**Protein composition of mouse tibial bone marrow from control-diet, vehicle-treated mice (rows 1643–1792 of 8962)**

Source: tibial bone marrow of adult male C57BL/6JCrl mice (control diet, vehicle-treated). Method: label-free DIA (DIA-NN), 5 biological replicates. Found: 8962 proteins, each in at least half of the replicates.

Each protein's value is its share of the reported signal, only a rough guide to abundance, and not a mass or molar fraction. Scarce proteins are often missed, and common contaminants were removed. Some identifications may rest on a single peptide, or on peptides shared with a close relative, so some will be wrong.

| rank | gene name | name | amount (ppm) | found in |
| --- | --- | --- | --- | --- |
| 1643 | Drg2 | Developmentally-regulated GTP-binding protein 2 | 46 | 5/5 |
| 1644 | Parvg | Gamma-parvin | 46 | 5/5 |
| 1645 | Serpine2 | Glia-derived nexin | 46 | 5/5 |
| 1646 | Sar1b | Small COPII coat GTPase SAR1B | 46 | 5/5 |
| 1647 | Mat2b | Methionine adenosyltransferase 2 subunit beta | 46 | 5/5 |
| 1648 | Pgrmc1 | Membrane-associated progesterone receptor component 1 | 46 | 5/5 |
| 1649 | Rhag | Ammonium transporter Rh type A | 46 | 5/5 |
| 1650 | Nolc1 | Nucleolar and coiled-body phosphoprotein 1 | 46 | 5/5 |
| 1651 | Ephx1 | Epoxide hydrolase 1 | 46 | 5/5 |
| 1652 | Zc3hav1 | Zinc finger CCCH type, antiviral 1 | 46 | 5/5 |
| 1653 | Atp6v1g1 | V-type proton ATPase subunit G 1 | 46 | 5/5 |
| 1654 | Naaa | N-acylethanolamine-hydrolyzing acid amidase | 46 | 5/5 |
| 1655 | Pfkp | ATP-dependent 6-phosphofructokinase, platelet type | 46 | 5/5 |
| 1656 | Tln2 | Talin 2 | 46 | 5/5 |
| 1657 | Lpcat3 | Lysophospholipid acyltransferase 5 | 46 | 5/5 |
| 1658 | Ykt6 | Synaptobrevin homolog YKT6 | 46 | 5/5 |
| 1659 | Trappc3 | Trafficking protein particle complex subunit 3 | 46 | 5/5 |
| 1660 | Med24 | Mediator of RNA polymerase II transcription subunit 24 | 45 | 5/5 |
| 1661 | Ndufab1 | Acyl carrier protein, mitochondrial | 45 | 5/5 |
| 1662 | Tomm40 | Mitochondrial import receptor subunit TOM40 homolog | 45 | 5/5 |
| 1663 | Mtfr2 | Mitochondrial fission regulator 2 | 45 | 5/5 |
| 1664 | Xpo7 | Exportin 7 | 45 | 5/5 |
| 1665 | Isoc1 | Isochorismatase domain-containing protein 1 | 45 | 5/5 |
| 1666 | Inpp1 | Inositol polyphosphate 1-phosphatase | 45 | 5/5 |
| 1667 | Eml2 | Echinoderm microtubule-associated protein-like 2 | 45 | 5/5 |
| 1668 | Nudcd2 | NudC domain-containing protein 2 | 45 | 5/5 |
| 1669 | Rab18 | Ras-related protein Rab-18 | 45 | 5/5 |
| 1670 | Dhrs7 | Dehydrogenase/reductase SDR family member 7 | 45 | 5/5 |
| 1671 | Stat3 | Signal transducer and activator of transcription 3 | 45 | 5/5 |
| 1672 | Grhpr | Glyoxylate reductase/hydroxypyruvate reductase | 45 | 5/5 |
| 1673 | Sf3a2 | Splicing factor 3a, subunit 2 | 45 | 5/5 |
| 1674 | Lonp1 | Lon protease homolog, mitochondrial | 45 | 5/5 |
| 1675 | Dnajb1 | DnaJ homolog subfamily B member 1 | 44 | 5/5 |
| 1676 | Akt1 | RAC-alpha serine/threonine-protein kinase | 44 | 5/5 |
| 1677 | Stk3 | Serine/threonine-protein kinase 3 | 44 | 5/5 |
| 1678 | Vps26a | Vacuolar protein sorting-associated protein 26A | 44 | 5/5 |
| 1679 | Bag6 | Large proline-rich protein BAG6 | 44 | 5/5 |
| 1680 | Slc25a1 | Tricarboxylate transport protein, mitochondrial | 44 | 5/5 |
| 1681 | Adam10 | Disintegrin and metalloproteinase domain-containing protein 10 | 44 | 5/5 |
| 1682 | Fam162a | Protein FAM162A | 44 | 5/5 |
| 1683 | Srsf11 | Serine and arginine-rich splicing factor 11 | 44 | 5/5 |
| 1684 | Sfxn3 | Sideroflexin-3 | 44 | 5/5 |
| 1685 | Ube2o | (E3-independent) E2 ubiquitin-conjugating enzyme UBE2O | 44 | 5/5 |
| 1686 | Rp2 | Protein XRP2 | 44 | 5/5 |
| 1687 | Hsdl1 | Inactive hydroxysteroid dehydrogenase-like protein 1 | 44 | 5/5 |
| 1688 | Sec23a | Protein transport protein Sec23A | 44 | 5/5 |
| 1689 | Tpd52 | Tumor protein D52 | 44 | 5/5 |
| 1690 | Pfdn5 | Prefoldin subunit 5 | 44 | 5/5 |
| 1691 | Stfa2 | Stefin-2 | 44 | 5/5 |
| 1692 | Gatm | Glycine amidinotransferase, mitochondrial | 44 | 5/5 |
| 1693 | Pak1ip1 | p21-activated protein kinase-interacting protein 1 | 44 | 5/5 |
| 1694 | H2-Aa | H-2 class II histocompatibility antigen, A-B alpha chain | 43 | 5/5 |
| 1695 | Ndufb10 | NADH dehydrogenase [ubiquinone] 1 beta subcomplex subunit 10 | 43 | 5/5 |
| 1696 | Acot2 | Acyl-coenzyme A thioesterase 2, mitochondrial | 43 | 5/5 |
| 1697 | Pak3 | Serine/threonine-protein kinase PAK 3 | 43 | 5/5 |
| 1698 | Plrg1 | Pleiotropic regulator 1 | 43 | 5/5 |
| 1699 | Atf1 | Cyclic AMP-dependent transcription factor ATF-1 | 43 | 5/5 |
| 1700 | Pbdc1 | Protein PBDC1 | 43 | 5/5 |
| 1701 | Ncstn | Nicastrin | 43 | 5/5 |
| 1702 | Ass1 | Argininosuccinate synthase | 43 | 5/5 |
| 1703 | Tut7 | Terminal uridylyltransferase 7 | 43 | 5/5 |
| 1704 | Man2b2 | Epididymis-specific alpha-mannosidase | 43 | 5/5 |
| 1705 | Hat1 | Histone acetyltransferase type B catalytic subunit | 43 | 5/5 |
| 1706 | Itgal | Integrin alpha-L | 43 | 5/5 |
| 1707 | Acot13 | Acyl-coenzyme A thioesterase 13 | 43 | 5/5 |
| 1708 | Nudcd1 | NudC domain-containing protein 1 | 43 | 5/5 |
| 1709 | Prxl2b | Prostamide/prostaglandin F synthase | 43 | 5/5 |
| 1710 | Dynlrb1 | Dynein light chain roadblock-type 1 | 43 | 5/5 |
| 1711 | Cct6b | T-complex protein 1 subunit zeta-2 | 43 | 4/5 |
| 1712 | Ndufa9 | NADH dehydrogenase [ubiquinone] 1 alpha subcomplex subunit 9, mitochondrial | 43 | 5/5 |
| 1713 | Ndufs7 | NADH dehydrogenase [ubiquinone] iron-sulfur protein 7, mitochondrial | 43 | 5/5 |
| 1714 | Mrpl12 | Large ribosomal subunit protein bL12m | 43 | 5/5 |
| 1715 | Sephs1 | Selenide, water dikinase 1 | 43 | 5/5 |
| 1716 | Htra2 | Serine protease HTRA2, mitochondrial | 43 | 5/5 |
| 1717 | Fgfr1op2 | FGFR1 oncogene partner 2 homolog | 43 | 5/5 |
| 1718 | Pin1 | Peptidyl-prolyl cis-trans isomerase NIMA-interacting 1 | 43 | 5/5 |
| 1719 | Pml | Protein PML | 43 | 5/5 |
| 1720 | Pms2 | Mismatch repair endonuclease PMS2 | 43 | 5/5 |
| 1721 | Bri3bp | BRI3-binding protein | 43 | 5/5 |
| 1722 | Pcnp | PEST proteolytic signal-containing nuclear protein | 43 | 5/5 |
| 1723 | Naa50 | N-alpha-acetyltransferase 50 | 43 | 5/5 |
| 1724 | Pdcd6 | Programmed cell death protein 6 | 43 | 5/5 |
| 1725 | Synrg | Synergin, gamma | 43 | 5/5 |
| 1726 | Ensa | Alpha-endosulfine | 43 | 5/5 |
| 1727 | Pmm2 | Phosphomannomutase 2 | 42 | 5/5 |
| 1728 | Fyb1 | FYN-binding protein 1 | 42 | 5/5 |
| 1729 | Acsf2 | Medium-chain acyl-CoA ligase ACSF2, mitochondrial | 42 | 5/5 |
| 1730 | Tyms | Thymidylate synthase | 42 | 5/5 |
| 1731 | Snrpf | Small nuclear ribonucleoprotein F | 42 | 5/5 |
| 1732 | Stag2 | Cohesin subunit SA-2 | 42 | 5/5 |
| 1733 | Apoc3 | Apolipoprotein C-III | 42 | 5/5 |
| 1734 | Wipf1 | WAS/WASL-interacting protein family member 1 | 42 | 5/5 |
| 1735 | Pspc1 | Paraspeckle component 1 | 42 | 5/5 |
| 1736 | Isoc2a | Isochorismatase domain-containing protein 2A | 42 | 5/5 |
| 1737 | Myl3 | Myosin light chain 3 | 42 | 5/5 |
| 1738 | Zfand1 | AN1-type zinc finger protein 1 | 42 | 5/5 |
| 1739 | Psmg1 | Proteasome assembly chaperone 1 | 42 | 5/5 |
| 1740 | Nup93 | Nuclear pore complex protein Nup93 | 42 | 5/5 |
| 1741 | Prkag1 | 5'-AMP-activated protein kinase subunit gamma-1 | 42 | 5/5 |
| 1742 | Ap1g1 | AP-1 complex subunit gamma-1 | 42 | 5/5 |
| 1743 | Cst3 | Cystatin-C | 42 | 5/5 |
| 1744 | Vbp1 | Prefoldin subunit 3 | 42 | 5/5 |
| 1745 | Rfc5 | Replication factor C subunit 5 | 42 | 5/5 |
| 1746 | Zcchc8 | Zinc finger CCHC domain-containing protein 8 | 42 | 5/5 |
| 1747 | Pdap1 | 28 kDa heat- and acid-stable phosphoprotein | 42 | 5/5 |
| 1748 | Wars1 | Tryptophan--tRNA ligase, cytoplasmic | 42 | 5/5 |
| 1749 | Pdcd5 | Programmed cell death protein 5 | 42 | 5/5 |
| 1750 | Cybc1 | Cytochrome b-245 chaperone 1 | 42 | 5/5 |
| 1751 | Rfc2 | Replication factor C subunit 2 | 41 | 5/5 |
| 1752 | Utp18 | U3 small nucleolar RNA-associated protein 18 homolog | 41 | 5/5 |
| 1753 | Hadh | Hydroxyacyl-coenzyme A dehydrogenase, mitochondrial | 41 | 5/5 |
| 1754 | Cr1l | Complement component receptor 1-like protein | 41 | 5/5 |
| 1755 | Arhgef6 | Rho guanine nucleotide exchange factor 6 | 41 | 5/5 |
| 1756 | Tomm70 | Mitochondrial import receptor subunit TOM70 | 41 | 5/5 |
| 1757 | Lamb2 | Laminin subunit beta-2 | 41 | 5/5 |
| 1758 | Hebp1 | Heme-binding protein 1 | 41 | 5/5 |
| 1759 | Hspg2 | Perlecan (heparan sulfate proteoglycan 2) | 41 | 5/5 |
| 1760 | Btk | Tyrosine-protein kinase BTK | 41 | 5/5 |
| 1761 | H2-Ab1 | H-2 class II histocompatibility antigen, A beta chain | 41 | 5/5 |
| 1762 | Ndufv2 | NADH dehydrogenase [ubiquinone] flavoprotein 2, mitochondrial | 41 | 5/5 |
| 1763 | Dnpep | Aspartyl aminopeptidase | 41 | 5/5 |
| 1764 | Gar1 | H/ACA ribonucleoprotein complex subunit 1 | 41 | 5/5 |
| 1765 | Sf3b6 | Splicing factor 3B subunit 6 | 41 | 5/5 |
| 1766 | Plg | Plasminogen | 41 | 5/5 |
| 1767 | Xpo5 | Exportin-5 | 41 | 5/5 |
| 1768 | Ndufa6 | NADH dehydrogenase [ubiquinone] 1 alpha subcomplex subunit 6 | 41 | 5/5 |
| 1769 | Eps15 | Epidermal growth factor receptor substrate 15 | 41 | 5/5 |
| 1770 | Fkbp1a | Peptidyl-prolyl cis-trans isomerase FKBP1A | 41 | 5/5 |
| 1771 | Emc1 | ER membrane protein complex subunit 1 | 41 | 5/5 |
| 1772 | Hnrnpll | Heterogeneous nuclear ribonucleoprotein L-like | 41 | 5/5 |
| 1773 | Pirb | Paired immunoglobulin-like receptor B | 41 | 5/5 |
| 1774 | Tk1 | Thymidine kinase, cytosolic | 41 | 5/5 |
| 1775 | Asb6 | Ankyrin repeat and SOCS box protein 6 | 41 | 5/5 |
| 1776 | Cryab | Alpha-crystallin B chain | 41 | 5/5 |
| 1777 | Mri1 | Methylthioribose-1-phosphate isomerase | 41 | 5/5 |
| 1778 | Bub1b | Mitotic checkpoint serine/threonine-protein kinase BUB1 beta | 41 | 5/5 |
| 1779 | Irf2bp1 | Interferon regulatory factor 2-binding protein 1 | 41 | 5/5 |
| 1780 | Cops5 | COP9 signalosome complex subunit 5 | 40 | 5/5 |
| 1781 | Gna13 | Guanine nucleotide-binding protein subunit alpha-13 | 40 | 5/5 |
| 1782 | Arpc1a | Actin-related protein 2/3 complex subunit 1A | 40 | 5/5 |
| 1783 | Aip | AH receptor-interacting protein | 40 | 5/5 |
| 1784 | Cul4a | Cullin-4A | 40 | 5/5 |
| 1785 | Cdc23 | Cell division cycle protein 23 homolog | 40 | 5/5 |
| 1786 | Apoc1 | Apolipoprotein C-I | 40 | 5/5 |
| 1787 | Ttll12 | Tubulin--tyrosine ligase-like protein 12 | 40 | 5/5 |
| 1788 | Btaf1 | B-TFIID TATA-box binding protein associated factor 1 | 40 | 5/5 |
| 1789 | Snw1 | SNW domain-containing protein 1 | 40 | 5/5 |
| 1790 | Plpbp | Pyridoxal phosphate homeostasis protein | 40 | 5/5 |
| 1791 | Lsm2 | U6 snRNA-associated Sm-like protein LSm2 | 40 | 5/5 |
| 1792 | Sgpl1 | Sphingosine-1-phosphate lyase 1 | 40 | 5/5 |